Rattus norvegicus Rab1b, Ras-related protein Rab-1B

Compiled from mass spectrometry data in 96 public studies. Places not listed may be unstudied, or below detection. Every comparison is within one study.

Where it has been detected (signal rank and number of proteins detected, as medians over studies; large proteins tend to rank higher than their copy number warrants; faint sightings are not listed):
  cerebral cortex — #170 of 3900 (1 study)
  atrial cardiomyocytes — #220 of 4400 (1 study)
  cultured neuronal cells — #290 of 6300 (1 study)
  left atrium — #350 of 5600 (1 study)
  right atrium — #370 of 5700 (1 study)
  frontal cortex — #370 of 5800 (2 studies, 230 to 520)
  glomerulus — #390 of 6200 (1 study)
  INS-1E cells — #400 of 6300 (2 studies, 120 to 670)
  neurointermediate lobe of pituitary — #470 of 7000 (1 study)
  left ventricle — #440 of 5400 (1 study)
  kidney tubules — #460 of 5900 (1 study)
  lung — #460 of 5100 (3 studies, 110 to 1300)
  right ventricle — #370 of 3200 (2 studies, 310 to 420)
  heart ventricle — #300 of 2100 (1 study)
  NR8383 cells — #420 of 3700 (2 studies, 400 to 440)
  PC12 cells — #490 of 3600 (3 studies, 360 to 940)
  INS-1 cells — #600 of 5000 (1 study)
  spinal dorsal horn — #370 of 1700 (1 study)
  heart left ventricle — #600 of 3300 (4 studies, 440 to 1300)
  spinal cord — #780 of 5500 (4 studies, 520 to 940)
  colon — #460 of 1800 (1 study)
  prostate — #700 of 3900 (1 study)
  hippocampus — #740 of 4200 (10 studies, middle half 320 to 860)
  INS-1 832/13 cells — #650 of 3200 (1 study)
  skeletal muscle — #680 of 3400 (1 study)
  NR8383 macrophages — #420 of 1300 (1 study)
  kidney — #830 of 4000 (6 studies, 530 to 2600)
  blood — #490 of 1400 (1 study)
  cortical neurons — #960 of 4700 (1 study)
  urine — #620 of 1900 (1 study)
  muscle — #580 of 1400 (1 study)
  cerebellar white matter — #1100 of 4900 (1 study)
  astrocytes — #750 of 2200 (2 studies, 520 to 970)
  cerebellum molecular layer — #1200 of 5100 (1 study)
  cardiomyocytes — #990 of 3500 (4 studies, 680 to 1300)
  cochlea — #760 of 2000 (1 study)
  C6 cells — #470 of 770 (1 study)
  biotube graft — #680 of 1600 (1 study)
  heart — #780 of 2100 (10 studies, middle half 520 to 940)
  oligodendrocyte precursor cells — #1000 of 3400 (1 study)
  medial amygdala — #1200 of 4500 (1 study)
  neocortex — #1000 of 3300 (1 study)
  cardiac fibroblasts — #940 of 2800 (1 study)
  nucleus accumbens — #1400 of 5900 (2 studies, 1300 to 1500)
  medial prefrontal cortex — #1300 of 4500 (1 study)
  cardiomyocyte-neuron co-culture — #940 of 2500 (1 study)
  lateral septum — #1200 of 3800 (1 study)
  spleen — #970 of 2600 (1 study)
  testis — #1000 of 3000 (4 studies, 550 to 1700)
  brain — #1000 of 2800 (6 studies, 670 to 1500)
  submandibular gland — #1400 of 4700 (1 study)
  primary hepatocytes — #970 of 2200 (1 study)
  ependymal cells — #730 of 1100 (1 study)
  liver — #1300 of 3300 (11 studies, middle half 830 to 1400)
  bone marrow mesenchymal stromal cells — #2300 of 7300 (1 study)
  RCS cells — #1700 of 3400 (1 study)
  heart primordium — #4600 of 7200 (1 study)
  primitive heart tube — #4900 of 7100 (1 study)

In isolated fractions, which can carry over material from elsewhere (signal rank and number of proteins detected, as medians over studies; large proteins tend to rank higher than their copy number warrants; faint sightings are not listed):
  INS-1E cells, membranes — #160 of 9300 (1 study)
  frontal cortex, synaptosomes — #180 of 6700 (1 study)
  brain, synaptic vesicles — #120 of 3200 (1 study)
  INS-1E cells, nucleus — #300 of 9300 (1 study)
  striatum, membranes — #210 of 2400 (1 study)
  cardiomyocytes, membranes and myofilaments — #190 of 1500 (1 study)
  prefrontal cortex, synaptosol — #180 of 850 (1 study)
  prefrontal cortex, synaptosomes — #340 of 1800 (1 study)
  liver, microsomes — #600 of 5400 (1 study)
  INS-1E cells, cytoplasm — #680 of 6800 (1 study)
  hippocampus, synaptoneurosomes — #600 of 3800 (1 study)
  NCI-H358 cells in decellularized lung scaffold, extracellular matrix extract (Homo sapiens with Rattus norvegicus) — #590 of 3000 (1 study)
  hippocampus, synaptosomes — #540 of 2100 (1 study)

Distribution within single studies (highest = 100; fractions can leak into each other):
  heart 100, kidney 81, spleen 81, brain 57, down to testis 31
  fractions of INS-1E cells: whole 100, membranes 92, nucleus 86, cytoplasm 30

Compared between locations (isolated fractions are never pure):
  brain vs liver, in Rattus norvegicus: 1.5× higher (n=3)
  defect callus with scaffold vs contralateral bone, diabetic rats, 21 days, in femoral bone tissue of rats: 1.4× lower (n=4)
  cytoplasm vs total lysate, in Rattus norvegicus INS-1E cells: 4.3× lower (n=3)
  skeletal muscle vs heart, in Rattus norvegicus: 2.5× lower (n=8, technical repeats)
  leg muscle vs kidney, in Rattus norvegicus: 1.6× lower (n=4)